# Phosphatidylcholine species in mock-infected ARPE-19 retinal pigment epithelial cells

ARPE-19, a human retinal pigment epithelial cell line, was grown subconfluent in 1:1 DMEM:F12 with 10% fetal bovine serum and mock-infected, then harvested at 72 hours alongside cytomegalovirus-infected cultures. Phosphatidylcholine (PC) species were measured by reverse-phase LC-MS/MS and are named by total tail carbons and double bonds.

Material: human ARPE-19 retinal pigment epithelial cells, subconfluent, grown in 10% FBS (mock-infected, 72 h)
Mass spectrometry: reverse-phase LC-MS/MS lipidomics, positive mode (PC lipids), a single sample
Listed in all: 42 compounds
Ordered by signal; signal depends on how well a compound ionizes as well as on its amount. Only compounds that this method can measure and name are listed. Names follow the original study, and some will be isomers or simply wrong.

1. PC 34:1
2. PC 32:1
3. PC 32:0
4. PC 36:2
5. PC 34:2
6. PC 36:1
7. PC 30:0
8. PC 38:5
9. PC 36:4
10. PC 36:3
11. PC 34:0
12. PC 38:6
13. PC 38:4
14. PC 40:7
15. PC 32:2
16. PC 38:3
17. PC 36:5
18. PC 34:3
19. PC 40:5
20. PC 34:4
21. PC 40:4
22. PC 42:6
23. PC 38:1
24. PC 42:5
25. PC 40:3
26. PC 40:2
27. PC 44:6
28. PC 42:4
29. PC 42:2
30. PC 42:1
31. PC 42:3
32. PC 44:5
33. PC 44:2
34. PC 44:1
35. PC 46:5
36. PC 28:1
37. PC 46:4
38. PC 48:6
39. PC 48:5
40. PC 46:2
41. PC 46:3
42. PC 48:4

PC 34:1 gives by far the strongest signal, followed by PC 32:1 and PC 32:0. Polyunsaturated species such as PC 38:6 and PC 40:7, which likely carry docosahexaenoic acid, are relatively prominent.